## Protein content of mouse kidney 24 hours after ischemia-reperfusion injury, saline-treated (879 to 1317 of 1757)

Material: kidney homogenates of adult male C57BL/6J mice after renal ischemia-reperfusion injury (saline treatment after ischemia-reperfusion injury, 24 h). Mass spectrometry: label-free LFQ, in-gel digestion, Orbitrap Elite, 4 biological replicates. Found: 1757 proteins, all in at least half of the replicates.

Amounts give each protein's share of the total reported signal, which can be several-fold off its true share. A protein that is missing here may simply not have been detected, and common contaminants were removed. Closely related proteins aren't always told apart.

Acyl-coenzyme A thioesterase 1 (Acot1): 73 ppm; Cytoplasmic dynein 1 intermediate chain 2 (Dync1i2): 73 ppm; NADH dehydrogenase [ubiquinone] 1 alpha subcomplex subunit 2 (Ndufa2): 73 ppm; Bifunctional purine biosynthesis protein ATIC (Atic): 73 ppm; Angiotensinogen (Agt): 73 ppm; Slc17a3: 72 ppm; Prolyl endopeptidase (Prep): 72 ppm; ELAV-like protein 1 (Elavl1): 72 ppm; Cystathionine beta-synthase (Cbs): 72 ppm; Stomatin-like protein 2, mitochondrial (Stoml2): 72 ppm; Nuclear migration protein nudC (Nudc): 72 ppm; Eukaryotic translation initiation factor 3 subunit L (Eif3l): 72 ppm; Beta-galactosidase (Glb1): 72 ppm; Alpha-centractin (Actr1a): 72 ppm; Lysophospholipase-like protein 1 (Lyplal1): 71 ppm; Cytochrome P450 2E1 (Cyp2e1): 70 ppm; Serine-threonine kinase receptor-associated protein (Strap): 70 ppm; Glutamate carboxypeptidase 2 (Folh1): 69 ppm; von Willebrand factor A domain-containing protein 5A (Vwa5a): 69 ppm; Adipocyte plasma membrane-associated protein (Apmap): 69 ppm; Tubulin beta-3 chain (Tubb3): 69 ppm; Serine protease inhibitor A3M (Serpina3m): 69 ppm; Single-stranded DNA-binding protein, mitochondrial (Ssbp1): 69 ppm; Talin-2 (Tln2): 69 ppm; 6-phosphogluconolactonase (Pgls): 69 ppm; Y-box-binding protein 1 (Ybx1): 69 ppm; Macrophage-capping protein (Capg): 68 ppm; Aspartyl aminopeptidase (Dnpep): 68 ppm; Vesicle-fusing ATPase (Nsf): 68 ppm; Sideroflexin-3 (Sfxn3): 68 ppm.
Tryptophan--tRNA ligase, cytoplasmic (Wars1): 68 ppm; Large ribosomal subunit protein uL22m (Mrpl22): 67 ppm; N-acetylgalactosamine-6-sulfatase (Galns): 67 ppm; Coronin-1C (Coro1c): 67 ppm; Beta-2-glycoprotein 1 (Apoh): 67 ppm; Ras GTPase-activating-like protein IQGAP2 (Iqgap2): 67 ppm; Vesicular integral-membrane protein VIP36 (Lman2): 66 ppm; Collectrin (Cltrn): 66 ppm; Kynurenine 3-monooxygenase (Kmo): 66 ppm; Ubiquinone biosynthesis monooxygenase COQ6, mitochondrial (Coq6): 65 ppm; Apolipoprotein A-IV (Apoa4): 65 ppm; High mobility group protein B1 (Hmgb1): 65 ppm; EH domain-containing protein 3 (Ehd3): 65 ppm; Galectin-3 (Lgals3): 65 ppm; Acetyl-coenzyme A synthetase, cytoplasmic (Acss2): 65 ppm; Mitochondrial carnitine/acylcarnitine carrier protein (Slc25a20): 65 ppm; Serine/threonine-protein phosphatase 2A catalytic subunit alpha isoform (Ppp2ca/Ppp2cb): 65 ppm; Major vault protein (Mvp): 65 ppm; Glycine--tRNA ligase (Gars1): 65 ppm; F-actin-capping protein subunit alpha-1 (Capza1): 64 ppm; Rho GDP-dissociation inhibitor 2 (Arhgdib): 64 ppm; 26S proteasome regulatory subunit 6B (Psmc4): 64 ppm; Heterogeneous nuclear ribonucleoprotein U-like protein 2 (Hnrnpul2): 63 ppm; Dihydropyrimidinase-related protein 3 (Dpysl3): 63 ppm; Collagen alpha-1(XVIII) chain (Col18a1): 63 ppm; Protein AMBP (Ambp): 63 ppm; Dynactin subunit 2 (Dctn2): 63 ppm; Acyl-coenzyme A thioesterase 8 (Acot8): 62 ppm; Dihydroorotate dehydrogenase (quinone), mitochondrial (Dhodh): 62 ppm; S-adenosylmethionine synthase isoform type-2 (Mat2a): 62 ppm.
Ribose-phosphate pyrophosphokinase 2 (Prps2): 62 ppm; Large ribosomal subunit protein eL33 (Rpl35a): 61 ppm; Guanine nucleotide-binding protein G(s) subunit alpha isoforms short (Gnas): 61 ppm; ATPase GET3 (Get3): 61 ppm; Protein transport protein Sec61 subunit alpha isoform 1 (Sec61a1/Sec61a2): 61 ppm; Serine/arginine-rich splicing factor 5 (Srsf5): 61 ppm; DnaJ homolog subfamily B member 11 (Dnajb11): 61 ppm; Bifunctional glutamate/proline--tRNA ligase (Eprs1): 61 ppm; 26S proteasome regulatory subunit 4 (Psmc1): 61 ppm; Small nuclear ribonucleoprotein Sm D3 (Snrpd3): 61 ppm; Fibronectin (Fn1): 61 ppm; 26S proteasome regulatory subunit 10B (Psmc6): 61 ppm; 26S proteasome non-ATPase regulatory subunit 6 (Psmd6): 61 ppm; Keratin, type II cytoskeletal 7 (Krt7): 60 ppm; Plastin-2 (Lcp1): 60 ppm; Elongation factor G, mitochondrial (Gfm1): 60 ppm; NADH dehydrogenase [ubiquinone] 1 beta subcomplex subunit 3 (Ndufb3): 60 ppm; Dipeptidyl peptidase 3 (Dpp3): 60 ppm; Bleomycin hydrolase (Blmh): 60 ppm; [Pyruvate dehydrogenase (acetyl-transferring)] kinase isozyme 2, mitochondrial (Pdk2): 60 ppm; Large ribosomal subunit protein uL1 (Rpl10a): 60 ppm; Very-long-chain enoyl-CoA reductase (Tecr): 60 ppm; Sorting nexin-6 (Snx6): 59 ppm; Dipeptidyl peptidase 2 (Dpp7): 59 ppm; Gamma-glutamylcyclotransferase (Ggct): 59 ppm; Protein transport protein Sec23B (Sec23b): 59 ppm; RNA-splicing ligase RtcB homolog (Rtcb): 59 ppm; Splicing factor U2AF 65 kDa subunit (U2af2): 59 ppm; UDP-glucose:glycoprotein glucosyltransferase 1 (Uggt1): 59 ppm; Eukaryotic initiation factor 4A-III (Eif4a3): 59 ppm.
Retinoid-inducible serine carboxypeptidase (Scpep1): 58 ppm; NPC intracellular cholesterol transporter 2 (Npc2): 58 ppm; Cystatin-B (Cstb): 58 ppm; Coatomer subunit epsilon (Cope): 58 ppm; Cytoplasmic dynein 1 light intermediate chain 1 (Dync1li1): 58 ppm; Cell division control protein 42 homolog (Cdc42): 58 ppm; Lumican (Lum): 58 ppm; Small ribosomal subunit protein eS6 (Rps6): 57 ppm; Large ribosomal subunit protein eL27 (Rpl27): 57 ppm; Alpha-1-acid glycoprotein 1 (Orm1): 57 ppm; Adenylosuccinate lyase (Adsl): 57 ppm; Reticulon-3 (Rtn3): 57 ppm; Glia maturation factor beta (Gmfb/Gmfg): 56 ppm; Tetratricopeptide repeat protein 38 (Ttc38): 56 ppm; Ethylmalonyl-CoA decarboxylase (Echdc1): 56 ppm; Glutathione S-transferase 3, mitochondrial (Mgst3): 56 ppm; Platelet-activating factor acetylhydrolase 2, cytoplasmic (Pafah2): 56 ppm; Phosphoacetylglucosamine mutase (Pgm3): 56 ppm; Protein S100-G (S100g): 56 ppm; Platelet glycoprotein 4 (Cd36): 56 ppm; Dolichyl-diphosphooligosaccharide--protein glycosyltransferase subunit STT3A (Stt3a): 55 ppm; Echinoderm microtubule-associated protein-like 2 (Eml2): 55 ppm; Glutamine amidotransferase-like class 1 domain-containing protein 1 (Gatd1): 55 ppm; Serine/arginine-rich splicing factor 7 (Srsf7): 55 ppm; Programmed cell death protein 10 (Pdcd10): 55 ppm; Translocon-associated protein subunit delta (Ssr4): 55 ppm; Alpha-2-HS-glycoprotein (Ahsg): 55 ppm; Lactotransferrin (Ltf): 54 ppm; Transmembrane emp24 domain-containing protein 7 (Tmed7): 54 ppm; AP-2 complex subunit mu (Ap2m1): 54 ppm.
Calcium-binding protein 39 (Cab39): 54 ppm; Acyl-Coenzyme A dehydrogenase family, member 12 (Acad12): 54 ppm; Sodium/mannose cotransporter SLC5A10 (Slc5a10): 54 ppm; Lysine--tRNA ligase (Kars1): 53 ppm; Elongation factor 1-beta (Eef1b): 53 ppm; Guanine nucleotide-binding protein G(i) subunit alpha-3 (Gnai3): 53 ppm; Flavin-containing monooxygenase 5 (Fmo5): 53 ppm; Calpain small subunit 1 (Capns1): 53 ppm; 26S proteasome non-ATPase regulatory subunit 12 (Psmd12): 53 ppm; Acylphosphatase-1 (Acyp1): 53 ppm; Plasmalemma vesicle-associated protein (Plvap): 53 ppm; Ceruloplasmin (Cp): 53 ppm; Vimentin (Vim): 53 ppm; Selenide, water dikinase 2 (Sephs2): 53 ppm; Thioredoxin domain-containing protein 5 (Txndc5): 53 ppm; Casein kinase II subunit alpha (Csnk2a1): 52 ppm; Fatty acid synthase (Fasn): 52 ppm; ATP-dependent RNA helicase DDX1 (Ddx1): 52 ppm; Glycerol-3-phosphate dehydrogenase 1-like protein (Gpd1l): 52 ppm; Heterogeneous nuclear ribonucleoprotein A0 (Hnrnpa0): 52 ppm; ADP-ribosylation factor 4 (Arf4): 52 ppm; Adenylosuccinate synthetase isozyme 2 (Adss2): 52 ppm; Importin subunit beta-1 (Kpnb1): 52 ppm; Coatomer subunit gamma-1 (Copg1): 52 ppm; Glucose-6-phosphate 1-dehydrogenase X (G6pdx): 51 ppm; S-methyl-5'-thioadenosine phosphorylase (Mtap): 51 ppm; Acetoacetyl-CoA synthetase (Aacs): 51 ppm; Acyl-coenzyme A amino acid N-acyltransferase 1 (Acnat1/Acnat2): 51 ppm; Retinol-binding protein 4 (Rbp4): 51 ppm; Serine/threonine-protein phosphatase CPPED1 (Cpped1): 51 ppm.
Basal cell adhesion molecule (Bcam): 50 ppm; Gamma-adducin (Add3): 50 ppm; Disks large homolog 1 (Dlg1): 50 ppm; AP-1 complex subunit gamma-1 (Ap1g1): 50 ppm; Copine-3 (Cpne3): 50 ppm; AP-2 complex subunit beta (Ap2b1): 49 ppm; Large ribosomal subunit protein eL13 (Rpl13): 49 ppm; Coronin-1B (Coro1b): 49 ppm; Ras-related protein Rab-18 (Rab18): 49 ppm; NADH dehydrogenase [ubiquinone] iron-sulfur protein 6, mitochondrial (Ndufs6): 49 ppm; Immunoglobulin heavy constant gamma 2B (Ighg2b): 49 ppm; DnaJ homolog subfamily A member 2 (Dnaja2): 49 ppm; Serine hydroxymethyltransferase, cytosolic (Shmt1): 49 ppm; NADH dehydrogenase [ubiquinone] 1 beta subcomplex subunit 11, mitochondrial (Ndufb11): 49 ppm; Galactokinase (Galk1): 48 ppm; Programmed cell death protein 6 (Pdcd6): 48 ppm; Transmembrane emp24 domain-containing protein 10 (Tmed10): 48 ppm; Prostaglandin E synthase 3 (Ptges3): 48 ppm; Peptidyl-prolyl cis-trans isomerase FKBP1A (Fkbp1a): 48 ppm; Alpha-soluble NSF attachment protein (Napa): 48 ppm; RuvB-like 2 (Ruvbl2): 48 ppm; Integrin alpha-3 (Itga3): 48 ppm; eIF5-mimic protein 2 (Bzw1): 47 ppm; Elongation factor Ts, mitochondrial (Tsfm): 47 ppm; Copper transport protein ATOX1 (Atox1): 47 ppm; Eukaryotic translation initiation factor 6 (Eif6): 47 ppm; BTB/POZ domain-containing protein KCTD12 (Kctd12): 47 ppm; Caprin-1 (Caprin1): 47 ppm; Alpha-adducin (Add1): 47 ppm; Angiotensin-converting enzyme (Ace): 47 ppm.
Pyrroline-5-carboxylate reductase 3 (Pycr3): 46 ppm; Nucleosome assembly protein 1-like 1 (Nap1l1): 46 ppm; Cofilin-2 (Cfl2): 46 ppm; cAMP-dependent protein kinase type II-alpha regulatory subunit (Prkar2a): 46 ppm; Proteasome activator complex subunit 1 (Psme1): 45 ppm; Plasma membrane calcium-transporting ATPase 4 (Atp2b4): 45 ppm; FGGY carbohydrate kinase domain-containing protein (Fggy): 45 ppm; Guanine nucleotide-binding protein G(q) subunit alpha (Gnaq): 45 ppm; Small ribosomal subunit protein eS12 (Rps12): 45 ppm; Metaxin-2 (Mtx2): 44 ppm; ATP-binding cassette sub-family C member 2 (Abcc2): 44 ppm; Protein S100-A11 (S100a11): 44 ppm; Cytochrome c oxidase subunit 5B, mitochondrial (Cox5b): 44 ppm; Tight junction protein 1 (Tjp1): 44 ppm; Arginine--tRNA ligase, cytoplasmic (Rars1): 44 ppm; Adenine phosphoribosyltransferase (Aprt): 43 ppm; 3-oxoacyl-[acyl-carrier-protein] synthase, mitochondrial (Oxsm): 43 ppm; Erlin-2 (Erlin2): 43 ppm; Receptor expression-enhancing protein 5 (Reep5): 43 ppm; Phenylalanine--tRNA ligase alpha subunit (Farsa): 43 ppm; Serine/arginine-rich splicing factor 2 (Srsf2): 43 ppm; Sorting nexin-1 (Snx1): 43 ppm; NADH dehydrogenase [ubiquinone] 1 subunit C2 (Ndufc2): 43 ppm; Eukaryotic translation initiation factor 3 subunit C (Eif3c): 43 ppm; Serine/threonine-protein phosphatase 2A activator (Ptpa): 42 ppm; ATP-binding cassette sub-family B member 6 (Abcb6): 42 ppm; Serine protease HTRA2, mitochondrial (Htra2): 42 ppm; Podocalyxin (Podxl): 42 ppm; Actin-related protein 2/3 complex subunit 5 (Arpc5): 42 ppm; Protein PALS2 (Pals2): 42 ppm.
Ras-related protein R-Ras2 (Rras2/Rras): 42 ppm; Arsenite methyltransferase (As3mt): 42 ppm; Cadherin-related family member 5 (Cdhr5): 41 ppm; Large ribosomal subunit protein uL30 (Rpl7): 41 ppm; N-acetylglucosamine-6-phosphate deacetylase (Amdhd2): 41 ppm; Serine/arginine-rich splicing factor 1 (Srsf1): 41 ppm; Aldo-keto reductase family 1, member C19 (Akr1c19): 41 ppm; General vesicular transport factor p115 (Uso1): 41 ppm; Eukaryotic translation initiation factor 3 subunit E (Eif3e): 41 ppm; Glycerol-3-phosphate phosphatase (Pgp): 41 ppm; Pyruvate kinase PKLR (Pklr): 41 ppm; Alpha-parvin (Parva): 41 ppm; Haloacid dehalogenase-like hydrolase domain-containing protein 3 (Hdhd3): 41 ppm; COP9 signalosome complex subunit 4 (Cops4): 41 ppm; Ras GTPase-activating protein-binding protein 1 (G3bp1): 41 ppm; Ig gamma-1 chain C region secreted form (Ighg1): 41 ppm; Thiol S-methyltransferase TMT1B (Tmt1b): 40 ppm; ADP-ribosylation factor-like protein 3 (Arl3): 40 ppm; 3-beta-hydroxysteroid-Delta(8),Delta(7)-isomerase (Ebp): 40 ppm; Aminomethyltransferase, mitochondrial (Amt): 40 ppm; Phospholipid-transporting ATPase IH (Atp11a): 40 ppm; Eukaryotic translation initiation factor 3 subunit H (Eif3h): 40 ppm; Cytochrome P450 2A5 (Cyp2a5): 40 ppm; Iron-sulfur clusters transporter ABCB7, mitochondrial (Abcb7): 40 ppm; Prenylcysteine oxidase 1 (Pcyox1): 40 ppm; Aquaporin-1 (Aqp1): 40 ppm; Plasma protease C1 inhibitor (Serping1): 40 ppm; Solute carrier family 2, facilitated glucose transporter member 2 (Slc2a2): 40 ppm; Beta-hexosaminidase subunit beta (Hexb): 40 ppm; Calcineurin B homologous protein 1 (Chp1): 40 ppm.
N-acetyltransferase 8F1 (Nat8f1): 40 ppm; m7GpppX diphosphatase (Dcps): 39 ppm; Apolipoprotein E (Apoe): 39 ppm; 26S proteasome non-ATPase regulatory subunit 8 (Psmd8): 39 ppm; Transmembrane emp24 domain-containing protein 2 (Tmed2): 39 ppm; Protein FAM151A (Fam151a): 39 ppm; CD81 antigen (Cd81): 39 ppm; Guanine nucleotide-binding protein subunit alpha-13 (Gna13): 39 ppm; Sorting nexin-3 (Snx3): 39 ppm; Mitochondrial inner membrane m-AAA protease component AFG3L2 (Afg3l2): 39 ppm; Epithelial cell adhesion molecule (Epcam): 39 ppm; Metaxin-1 (Mtx1): 39 ppm; Dual specificity protein phosphatase 3 (Dusp3): 38 ppm; Small ribosomal subunit protein uS11 (Rps14): 38 ppm; NADH-ubiquinone oxidoreductase chain 1 (Mtnd1): 38 ppm; 2-amino-3-ketobutyrate coenzyme A ligase, mitochondrial (Gcat): 38 ppm; Probable ATP-dependent RNA helicase DDX6 (Ddx6): 38 ppm; Cleavage and polyadenylation specificity factor subunit 5 (Nudt21): 38 ppm; Elongin-B (Elob): 38 ppm; Proteasome subunit beta type-7 (Psmb7): 38 ppm; UPF0598 protein C8orf82 homolog (Q8VE95): 37 ppm; Profilin-2 (Pfn2): 37 ppm; 2-amino-3-carboxymuconate-6-semialdehyde decarboxylase (Acmsd): 37 ppm; Ras-related protein Ral-B (Ralb): 37 ppm; N-acylglucosamine 2-epimerase (Renbp): 37 ppm; Oxysterol-binding protein-related protein 1 (Osbpl1a): 37 ppm; Large ribosomal subunit protein uL4 (Rpl4): 37 ppm; Alanine--tRNA ligase, cytoplasmic (Aars1): 37 ppm; ATP-dependent 6-phosphofructokinase, platelet type (Pfkp): 37 ppm; Serine hydrolase-like protein (Serhl): 37 ppm.
Ras-related protein Rab-1B (Rab1b): 37 ppm; Aromatic-L-amino-acid decarboxylase (Ddc): 37 ppm; 3 beta-hydroxysteroid dehydrogenase/Delta 5-->4-isomerase type 3 (Hsd3b3/Hsd3b6): 37 ppm; AP-1 complex subunit mu-1 (Ap1m1): 37 ppm; Mitochondrial import inner membrane translocase subunit Tim9 (Timm9): 37 ppm; Dynamin-1-like protein (Dnm1l): 37 ppm; Low molecular weight phosphotyrosine protein phosphatase (Acp1): 36 ppm; Agrin (Agrn): 36 ppm; Sodium-dependent phosphate transport protein 2A (Slc34a1): 36 ppm; Methionine adenosyltransferase 2 subunit beta (Mat2b): 36 ppm; AP-3 complex subunit beta-1 (Ap3b1): 36 ppm; GTPase HRas (Hras/Kras/Nras): 36 ppm; Histidine--tRNA ligase, cytoplasmic (Hars1): 36 ppm; Inositol-3-phosphate synthase 1 (Isyna1): 36 ppm; Phytanoyl-CoA dioxygenase, peroxisomal (Phyh): 36 ppm; Integrin alpha-1 (Itga1): 36 ppm; Hydroxymethylglutaryl-CoA synthase, cytoplasmic (Hmgcs1): 36 ppm; Cadherin-1 (Cdh1): 36 ppm; Golgi apparatus protein 1 (Glg1): 36 ppm; ATP-dependent 6-phosphofructokinase, muscle type (Pfkm): 36 ppm; Ribosyldihydronicotinamide dehydrogenase [quinone] (Nqo2): 35 ppm; Collagen alpha-1(XIV) chain (Col14a1): 35 ppm; Acidic leucine-rich nuclear phosphoprotein 32 family member A (Anp32a): 35 ppm; MYG1 exonuclease (Myg1): 35 ppm; Peptidyl-prolyl cis-trans isomerase FKBP2 (Fkbp2): 35 ppm; Peptidyl-prolyl cis-trans isomerase C (Ppic): 35 ppm; Sorting nexin-7 (Snx7): 35 ppm; Scaffold protein ILK (Ilk): 35 ppm; NFU1 iron-sulfur cluster scaffold homolog, mitochondrial (Nfu1): 35 ppm; Actin-related protein 2/3 complex subunit 1B (Arpc1b): 35 ppm.
Acyl carrier protein, mitochondrial (Ndufab1): 34 ppm; Transmembrane protein 33 (Tmem33): 34 ppm; Very-long-chain 3-oxoacyl-CoA reductase (Hsd17b12): 34 ppm; Nucleophosmin (Npm1): 34 ppm; ADP-ribosylation factor-like protein 6-interacting protein 1 (Arl6ip1): 34 ppm; H2B.U histone 2 (H2bu2/Hist1h2bp/H2bc12/…): 34 ppm; Small ribosomal subunit protein mS39 (Ptcd3): 34 ppm; Peptidyl-prolyl cis-trans isomerase F, mitochondrial (Ppif): 34 ppm; Mitogen-activated protein kinase 1 (Mapk1): 34 ppm; Mitochondrial import inner membrane translocase subunit TIM44 (Timm44): 34 ppm; PDZ domain-containing protein GIPC2 (Gipc2): 34 ppm; Small ribosomal subunit protein uS17 (Rps11): 34 ppm; Lanosterol 14-alpha demethylase (Cyp51a1): 34 ppm; Transport and Golgi organization 2 homolog (Tango2): 33 ppm; Costars family protein ABRACL (Abracl): 33 ppm; NADH dehydrogenase [ubiquinone] 1 beta subcomplex subunit 7 (Ndufb7): 33 ppm; Translin (Tsn): 33 ppm; Glucose-6-phosphatase catalytic subunit 1 (G6pc1): 33 ppm; Nucleoside diphosphate kinase A (Nme1): 33 ppm; Ubiquitin-conjugating enzyme E2 K (Ube2k): 33 ppm; 1,5-anhydro-D-fructose reductase (Akr1e2): 33 ppm; Eukaryotic peptide chain release factor GTP-binding subunit ERF3A (Gspt1/Gspt2): 32 ppm; START domain-containing protein 10 (Stard10): 32 ppm; [Pyruvate dehydrogenase (acetyl-transferring)] kinase isozyme 3, mitochondrial (Pdk3): 32 ppm; Isoleucine--tRNA ligase, cytoplasmic (Iars1): 32 ppm; Matrin-3 (Matr3): 32 ppm; 3-ketoacyl-CoA thiolase A, peroxisomal (Acaa1a): 32 ppm; Protein 4.1 (Epb41): 32 ppm; Small ribosomal subunit protein uS10 (Rps20): 32 ppm; Early endosome antigen 1 (Eea1): 32 ppm.
Myotrophin (Mtpn): 32 ppm; Cold shock domain-containing protein E1 (Csde1): 32 ppm; Inter-alpha-trypsin inhibitor heavy chain H1 (Itih1): 32 ppm; 26S proteasome non-ATPase regulatory subunit 1 (Psmd1): 32 ppm; Phosphatidylinositol-3-phosphatase SAC1 (Sacm1l): 31 ppm; Epidermal growth factor receptor (Egfr): 31 ppm; Large ribosomal subunit protein uL14 (Rpl23): 31 ppm; Neprilysin (Mme): 31 ppm; Eukaryotic translation initiation factor 3 subunit D (Eif3d): 31 ppm; Protein transport protein Sec23A (Sec23a): 31 ppm; Serine/arginine-rich splicing factor 3 (Srsf3): 31 ppm; Serine/threonine-protein phosphatase 2A 55 kDa regulatory subunit B alpha isoform (Ppp2r2a): 31 ppm; Small nuclear ribonucleoprotein Sm D1 (Snrpd1): 31 ppm; Plexin-B2 (Plxnb2): 31 ppm; Carbonic anhydrase 14 (Ca14): 31 ppm; MICOS complex subunit Mic10 (Micos10): 31 ppm; Band 4.1-like protein 3 (Epb41l3): 31 ppm; Glycine cleavage system H protein, mitochondrial (Gcsh): 31 ppm; Large ribosomal subunit protein eL18 (Rpl18): 31 ppm; Ferrochelatase, mitochondrial (Fech): 31 ppm; Sorting nexin-5 (Snx5): 30 ppm; Pancreatic alpha-amylase 2a5 (Amy2a5): 30 ppm; SEC24 homolog C, COPII coat complex component (Sec24c): 30 ppm; UDP-N-acetylhexosamine pyrophosphorylase (Uap1): 30 ppm; Insulin-degrading enzyme (Ide): 30 ppm; Transcobalamin-2 (Tcn2): 30 ppm; Dynactin subunit 1 (Dctn1): 30 ppm; Arfaptin-1 (Arfip1): 30 ppm; Arylsulfatase B (Arsb): 30 ppm; Receptor-type tyrosine-protein phosphatase kappa (Ptprk): 30 ppm.
Large ribosomal subunit protein eL15 (Rpl15): 29 ppm; V-type proton ATPase 116 kDa subunit a 4 (Atp6v0a4): 29 ppm; V-type proton ATPase subunit d 1 (Atp6v0d1): 29 ppm; Nuclear transport factor 2 (Nutf2): 29 ppm; Small ribosomal subunit protein mS27 (Mrps27): 29 ppm; Protein CREG1 (Creg1): 29 ppm; GrpE protein homolog 1, mitochondrial (Grpel1): 29 ppm; Sorting nexin-9 (Snx9): 29 ppm; Mitochondrial import inner membrane translocase subunit Tim13 (Timm13): 29 ppm; Nicotinate phosphoribosyltransferase (Naprt): 29 ppm; Immunity-related GTPase family M protein 1 (Irgm1): 29 ppm; Organic anion transporter 3 (Slc22a8): 29 ppm; Nucleoprotein TPR (Tpr): 29 ppm; Leucine-rich repeat-containing protein 59 (Lrrc59): 29 ppm; Selenocysteine lyase (Scly): 28 ppm; Ras-related protein Rab-8A (Rab8a): 28 ppm; Serine/threonine-protein phosphatase PP1-beta catalytic subunit (Ppp1cb): 28 ppm; Catenin beta-1 (Ctnnb1): 28 ppm; Bis(5'-nucleosyl)-tetraphosphatase [asymmetrical] (Nudt2): 28 ppm; Sodium- and chloride-dependent transporter XTRP3B (Slc6a20b/Slc6a20a): 28 ppm; U6 snRNA-associated Sm-like protein LSm8 (Lsm8): 28 ppm; Platelet-activating factor acetylhydrolase IB subunit alpha2 (Pafah1b2): 28 ppm; Solute carrier family 23 member 1 (Slc23a1): 28 ppm; SH3 domain-binding glutamic acid-rich-like protein 3 (Sh3bgrl3): 28 ppm; Phosphopentomutase (Pgm2): 28 ppm; RuvB-like 1 (Ruvbl1): 28 ppm; Eukaryotic translation initiation factor 3 subunit K (Eif3k): 28 ppm; DnaJ homolog subfamily A member 1 (Dnaja1): 28 ppm; Transmembrane emp24 domain-containing protein 4 (Tmed4): 28 ppm; Mitotic checkpoint protein BUB3 (Bub3): 28 ppm.
Solute carrier family 22 member 19 (Slc22a19): 28 ppm; NADH dehydrogenase [ubiquinone] 1 beta subcomplex subunit 6 (Ndufb6): 28 ppm; Collagen alpha-1(XV) chain (Col15a1): 28 ppm; Exportin-2 (Cse1l): 28 ppm; 5'(3')-deoxyribonucleotidase, cytosolic type (Nt5c): 28 ppm; Odorant-binding protein 1a (Obp1a): 27 ppm; Syntaxin-binding protein 2 (Stxbp2): 27 ppm; Fatty acyl-CoA reductase 1 (Far1): 27 ppm; COP9 signalosome complex subunit 8 (Cops8): 27 ppm; Ubiquitin carboxyl-terminal hydrolase 14 (Usp14): 27 ppm; ADP-ribosylation factor 6 (Arf6): 27 ppm; Very-long-chain (3R)-3-hydroxyacyl-CoA dehydratase 3 (Hacd3): 27 ppm; Epidermal growth factor receptor kinase substrate 8-like protein 2 (Eps8l2): 27 ppm; Glutamine--tRNA ligase (Qars1): 27 ppm; ATP-dependent RNA helicase DHX15 (Dhx15): 27 ppm; Glutaredoxin-related protein 5, mitochondrial (Glrx5): 27 ppm; Phenazine biosynthesis-like domain-containing protein 2 (Pbld2): 27 ppm; Na(+)/dicarboxylate cotransporter 3 (Slc13a3): 27 ppm; Solute carrier organic anion transporter family member 1A1 (Slco1a1): 27 ppm; DnaJ heat shock protein family (Hsp40) member C13 (Dnajc13): 27 ppm; SPRY domain-containing protein 4 (Spryd4): 26 ppm; Ubiquitin carboxyl-terminal hydrolase isozyme L3 (Uchl3/Uchl4): 26 ppm; Myeloperoxidase (Mpo): 26 ppm; Acidic leucine-rich nuclear phosphoprotein 32 family member B (Anp32b): 26 ppm; Uroporphyrinogen decarboxylase (Urod): 26 ppm; Tyrosine--tRNA ligase, cytoplasmic (Yars1): 26 ppm; Lysophospholipid acyltransferase 5 (Lpcat3): 26 ppm; Phosphomannomutase 2 (Pmm2): 26 ppm; Chloride intracellular channel protein 5 (Clic5): 26 ppm; GTPase IMAP family member 4 (Gimap4): 26 ppm.
H-2 class I histocompatibility antigen, Q10 alpha chain (H2-Q10): 26 ppm; Adrenodoxin, mitochondrial (Fdx1): 26 ppm; ADP-ribose glycohydrolase MACROD1 (Macrod1): 26 ppm; ATP-binding cassette sub-family E member 1 (Abce1): 26 ppm; Microtubule-associated protein RP/EB family member 1 (Mapre1): 26 ppm; Dehydrogenase/reductase SDR family member 11 (Dhrs11): 26 ppm; Adenylate kinase isoenzyme 1 (Ak1): 26 ppm; NHL repeat-containing protein 3 (Nhlrc3): 25 ppm; N-acetylgalactosamine kinase (Galk2): 25 ppm; Beta-galactosidase-1-like protein (Glb1l): 25 ppm; Protein RUFY3 (Rufy3): 25 ppm; Copine-1 (Cpne1): 25 ppm; Gephyrin (Gphn): 25 ppm; Lamin-B1 (Lmnb1): 25 ppm; Sec1 family domain-containing protein 1 (Scfd1): 25 ppm; Growth arrest-specific protein 2 (Gas2): 25 ppm; Acylphosphatase-2 (Acyp2): 25 ppm; Guanine deaminase (Gda): 25 ppm; ADP-ribosylation factor-like protein 1 (Arl1): 25 ppm.